## Klf8, Krueppel-like factor 8, Mus musculus

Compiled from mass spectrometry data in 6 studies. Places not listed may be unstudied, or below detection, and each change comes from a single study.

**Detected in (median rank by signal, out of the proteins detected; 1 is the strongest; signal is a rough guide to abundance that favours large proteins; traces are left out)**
embryonic stem cells — no. 3200 of 5900 (4 studies, 2700 to 4100)

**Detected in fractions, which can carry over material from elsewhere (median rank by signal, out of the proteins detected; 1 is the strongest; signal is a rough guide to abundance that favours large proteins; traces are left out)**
embryonic stem cells, chromatin — no. 1600 of 7900 (1 study)

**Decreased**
mouse embryonic stem cells (E14TG2a) differentiated towards epiblast-like cells | 24 h of epiblast-like cell induction vs untreated | 2.4× (n=4)